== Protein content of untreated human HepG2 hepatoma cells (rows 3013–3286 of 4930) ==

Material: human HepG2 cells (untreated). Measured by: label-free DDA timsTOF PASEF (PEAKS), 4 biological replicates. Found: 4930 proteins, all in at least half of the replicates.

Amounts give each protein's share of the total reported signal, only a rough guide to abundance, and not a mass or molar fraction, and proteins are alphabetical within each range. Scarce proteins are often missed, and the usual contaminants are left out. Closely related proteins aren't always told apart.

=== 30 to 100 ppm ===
* ABCF3 [Q9NUQ8]
* ACAD9 [Q9H845]
* ACTBL2 [Q562R1]
* ACTR1B [P42025]
* ADH6 [P28332]
* AFTPH [Q6ULP2]
* AKAP12 [Q02952]
* AKAP13 [Q12802]
* AKAP8L [Q9ULX6]
* ALDOB [P05062]
* ALG5 [Q9Y673]
* ALG9 [Q9H6U8]
* AMT [P48728]
* ANAPC2 [Q9UJX6]
* ANAPC7 [Q9UJX3]
* ANK2 [Q01484]
* ANKHD1 [Q8IWZ3]
* ANO6 [Q4KMQ2]
* AP1B1 [Q10567]
* AP2B1 [P63010]
* AP3S1 [Q92572]
* AQR [O60306]
* ARHGAP27 [Q6ZUM4]
* ARSB [P15848]
* ASAH1 [Q13510]
* ATAD2B [Q9ULI0]
* ATP4A [P20648]
* ATP6V0D1 [P61421]
* ATPAF2 [Q8N5M1]
* BANF1 [O75531]
* BCOR [Q6W2J9]
* BLMH [Q13867]
* BPTF [Q12830]
* BRD8 [Q9H0E9]
* BRPF3 [Q9ULD4]
* C1orf198 [Q9H425]
* C8orf33 [Q9H7E9]
* CALCOCO2 [Q13137]
* CAMSAP3 [Q9P1Y5]
* CASC3 [O15234]
* CASP7 [P55210]
* CBX8 [Q9HC52]
* CC2D1B [Q5T0F9]
* CCDC134 [Q9H6E4]
* CCDC9 [Q9Y3X0]
* CCZ1 [P86791]
* CDC20 [Q12834]
* CDC42 [P60953]
* CDC42EP1 [Q00587]
* CENPC [Q03188]
* CEP250 [Q9BV73]
* CHAMP1 [Q96JM3]
* CHD1L [Q86WJ1]
* CHD5 [Q8TDI0]
* CISD2 [Q8N5K1]
* CLASP2 [O75122]
* CLGN [O14967]
* COG5 [Q9UP83]
* CPE [P16870]
* CPT2 [P23786]
* CRIP2 [P52943]
* CSNK1A1 [P48729]
* CTPS2 [Q9NRF8]
* CTSA [P10619]
* CUL5 [Q93034]
* CUTA [O60888]
* CYFIP2 [Q96F07]
* CYP20A1 [Q6UW02]
* CYP2W1 [Q8TAV3]
* DCTD [P32321]
* DCTN4 [Q9UJW0]
* DHDDS [Q86SQ9]
* DNAJC5 [Q9H3Z4]
* DPEP1 [P16444]
* DTNA [Q9Y4J8]
* DUSP11 [O75319]
* EEFSEC [P57772]
* EEPD1 [Q7L9B9]
* EIF1B [O60739]
* EIF4G3 [O43432]
* ELOA [Q14241]
* ELP3 [Q9H9T3]
* EMC8 [O43402]
* ERGIC3 [Q9Y282]
* EXOC4 [Q96A65]
* EXOSC9 [Q06265]
* FAM107B [Q9H098]
* FAM50A [Q14320]
* FAM83D [Q9H4H8]
* FAM83H [Q6ZRV2]
* FAT1 [Q14517]
* FKBP8 [Q14318]
* FMR1 [Q06787]
* FNBP4 [Q8N3X1]
* FOXA1 [P55317]
* FRMD8 [Q9BZ67]
* FRY [Q5TBA9]
* FXR2 [P51116]
* GALT [P07902]
* GAN [Q9H2C0]
* GASK1B [Q6UWH4]
* GCHFR [P30047]
* GDAP1 [Q8TB36]
* GNA11 [P29992]
* GNPDA1 [P46926]
* GNS [P15586]
* GOLPH3 [Q9H4A6]
* GOPC [Q9HD26]
* GPC1 [P35052]
* GRB7 [Q14451]
* GSDME [O60443]
* GTF3C4 [Q9UKN8]
* GTPBP1 [O00178]
* GTPBP6 [O43824]
* GYG1 [P46976]
* HEATR3 [Q7Z4Q2]
* HEATR5B [Q9P2D3]
* HEXB [P07686]
* HIP1R [O75146]
* HMBS [P08397]
* HMG20A [Q9NP66]
* HMGCR [P04035]
* ITGAV [P06756]
* ITM2C [Q9NQX7]
* JAK1 [P23458]
* KAT8 [Q9H7Z6]
* KIAA1671 [Q9BY89]
* KIF22 [Q14807]
* KIFBP [Q96EK5]
* KIN [O60870]
* LGMN [Q99538]
* LIG3 [P49916]
* LRRC1 [Q9BTT6]
* LSG1 [Q9H089]
* MACROD1 [Q9BQ69]
* MAP2K4 [P45985]
* MAP4K3 [Q8IVH8]
* MAP7D1 [Q3KQU3]
* MARK2 [Q7KZI7]
* MBNL1 [Q9NR56]
* MCTS1 [Q9ULC4]
* MED12 [Q93074]
* MED16 [Q9Y2X0]
* MED8 [Q96G25]
* METTL17 [Q9H7H0]
* MNAT1 [P51948]
* MRPL21 [Q7Z2W9]
* MRPL22 [Q9NWU5]
* MRPL27 [Q9P0M9]
* MTCL2 [O94964]
* MTFR1 [Q15390]
* MTIF2 [P46199]
* MVK [Q03426]
* MYO5B [Q9ULV0]
* N4BP1 [O75113]
* NANP [Q8TBE9]
* NARS2 [Q96I59]
* NBR1 [Q14596]
* NCKIPSD [Q9NZQ3]
* NDUFC2 [O95298]
* NEK9 [Q8TD19]
* NEMF [O60524]
* NFKB2 [Q00653]
* NIT2 [Q9NQR4]
* NMD3 [Q96D46]
* NRBF2 [Q96F24]
* NUDCD1 [Q96RS6]
* NUMB [P49757]
* ODR4 [Q5SWX8]
* OXSM [Q9NWU1]
* PAAF1 [Q9BRP4]
* PARP10 [Q53GL7]
* PAXX [Q9BUH6]
* PBDC1 [Q9BVG4]
* PBX2 [P40425]
* PDE4DIP [Q5VU43]
* PEX3 [P56589]
* PFDN5 [Q99471]
* PGK2 [P07205]
* PGP [A6NDG6]
* PHACTR4 [Q8IZ21]
* PIAS1 [O75925]
* PIH1D1 [Q9NWS0]
* PIP4K2A [P48426]
* PLCB3 [Q01970]
* PLD1 [Q13393]
* PNPLA6 [Q8IY17]
* POLD1 [P28340]
* POLG [P54098]
* POLR2H [P52434]
* POLR3D [P05423]
* PPM1F [P49593]
* PPP6C [O00743]
* PRCP [P42785]
* PRRC2B [Q5JSZ5]
* PRXL2A [Q9BRX8]
* PSMD8 [P48556]
* PSMG4 [Q5JS54]
* PTPA [Q15257]
* QRSL1 [Q9H0R6]
* QTRT2 [Q9H974]
* RAB3GAP2 [Q9H2M9]
* RABEP1 [Q15276]
* RAC1 [P63000]
* RALA [P11233]
* RALB [P11234]
* RBM26 [Q5T8P6]
* RDH14 [Q9HBH5]
* RELCH [Q9P260]
* REXO4 [Q9GZR2]
* RIC8A [Q9NPQ8]
* RIOK2 [Q9BVS4]
* RPAP3 [Q9H6T3]
* RPL7L1 [Q6DKI1]
* RPUSD2 [Q8IZ73]
* RSRC1 [Q96IZ7]
* RTF1 [Q92541]
* RTF2 [Q9BY42]
* SAPCD2 [Q86UD0]
* SBF1 [O95248]
* SCARB2 [Q14108]
* SCD [O00767]
* SDAD1 [Q9NVU7]
* SDF2 [Q99470]
* SETMAR [Q53H47]
* SEZ6L2 [Q6UXD5]
* SFXN5 [Q8TD22]
* SGPL1 [O95470]
* SH3GLB1 [Q9Y371]
* SIRT1 [Q96EB6]
* SLC25A24 [Q6NUK1]
* SLC27A4 [Q6P1M0]
* SLC4A2 [P04920]
* SMG1 [Q96Q15]
* SP100 [P23497]
* SPAG7 [O75391]
* SPG7 [Q9UQ90]
* SPTY2D1 [Q68D10]
* SRA1 [Q9HD15]
* ST6GAL1 [P15907]
* STAG1 [Q8WVM7]
* STARD7 [Q9NQZ5]
* STEEP1 [Q9H5V9]
* STRBP [Q96SI9]
* SUGP1 [Q8IWZ8]
* SVIL [O95425]
* SYNE3 [Q6ZMZ3]
* TACC2 [O95359]
* TAF4 [O00268]
* TBCE [Q15813]
* TENT4B [Q8NDF8]
* TFAP4 [Q01664]
* TIMMDC1 [Q9NPL8]
* TJAP1 [Q5JTD0]
* TMX3 [Q96JJ7]
* TONSL [Q96HA7]
* TRRAP [Q9Y4A5]
* TTC17 [Q96AE7]
* UAP1L1 [Q3KQV9]
* UBE2M [P61081]
* UBLCP1 [Q8WVY7]
* USP11 [P51784]
* VAC14 [Q08AM6]
* VAMP2 [P63027]
* VPS28 [Q9UK41]
* WASHC2A [Q641Q2]
* WDR75 [Q8IWA0]
* WDR82 [Q6UXN9]
* WRAP53 [Q9BUR4]
* YRDC [Q86U90]
* ZCCHC17 [Q9NP64]
* ZHX1 [Q9UKY1]
* ZNF622 [Q969S3]
* ZNF787 [Q6DD87]